SHexCer 18:1;O2/24:0;O

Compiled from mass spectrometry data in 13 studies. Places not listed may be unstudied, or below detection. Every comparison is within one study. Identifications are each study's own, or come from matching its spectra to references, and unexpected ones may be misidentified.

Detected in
blood plasma (Mus musculus) [2 studies]
basal ganglia (Mus musculus) [2 studies]
cerebellum (Mus musculus) [2 studies]
hippocampus (Mus musculus) [2 studies]
hypothalamus (Mus musculus) [2 studies]
medulla (Mus musculus) [2 studies]
midbrain (Mus musculus) [2 studies]
pons (Mus musculus) [2 studies]
thalamus (Mus musculus) [2 studies]
cerebrum (Mus musculus) [2 studies]
jejunum lumen (Homo sapiens) [1 study]
intestinal lumen (Homo sapiens) [1 study]
stool (Homo sapiens) [1 study]
superior frontal grey matter (Homo sapiens) [1 study]
superior frontal white matter (Homo sapiens) [1 study]
superior parietal grey matter (Homo sapiens) [1 study]
superior parietal white matter (Homo sapiens) [1 study]
hippocampus (Homo sapiens) [1 study]
blood plasma (Homo sapiens) [1 study]
brain (Mus musculus) [1 study]
kidney (Mus musculus) [1 study]
heart (Mus musculus) [1 study]
cerebral cortex (Mus musculus) [1 study]
olfactory bulb (Mus musculus) [1 study]
spinal cord (Mus musculus) [1 study]

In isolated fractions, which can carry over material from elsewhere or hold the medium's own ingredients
kidney cortex, mitochondria (Rattus norvegicus) [1 study]

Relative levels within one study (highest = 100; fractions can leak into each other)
Mus musculus: thalamus 100, medulla 95, pons 92, midbrain 78, down to olfactory bulb 34

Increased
atria of approximately 20-week-old female FVB/N mice | dnPI3K transgene (homozygous) vs non-transgenic, females | 2.6-fold (n=10)

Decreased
cerebrum of adult CST fl/fl mice | sulfatide deficiency vs control | 2.4-fold (n=6)
cerebrum of adult CST fl/fl mice | sulfatide deficiency vs control, both Trem2 knockout | 2.4-fold (n=4)